## Photosystem I reaction center subunit XI, chloroplastic (LOC_Os12g23200) in Oryza sativa

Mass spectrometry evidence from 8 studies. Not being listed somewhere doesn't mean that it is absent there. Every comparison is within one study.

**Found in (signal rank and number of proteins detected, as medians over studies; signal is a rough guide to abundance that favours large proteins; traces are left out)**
* leaf (Oryza sativa with Magnaporthe oryzae) [#96 of 2300 (1 study)]
* leaf [#480 of 7500 (5 studies, 11 to 1300)]
* seedling [#910 of 4200 (1 study)]
* shoot (Oryza sativa with Rhizoctonia solani) [#1300 of 4300 (1 study)]
* shoot [#1600 of 4300 (1 study)]
* seed [#4000 of 6000 (1 study)]

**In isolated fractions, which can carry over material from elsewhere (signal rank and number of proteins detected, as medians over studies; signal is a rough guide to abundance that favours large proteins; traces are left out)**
* chloroplasts, membranes [#120 of 440 (1 study)]
* shoot, extracellular vesicles [#370 of 3900 (1 study)]
* shoot, extracellular vesicles (Oryza sativa with Rhizoctonia solani) [#390 of 3300 (1 study)]

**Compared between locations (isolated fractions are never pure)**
* seed vs leaf — Oryza sativa — 15× lower (n=3)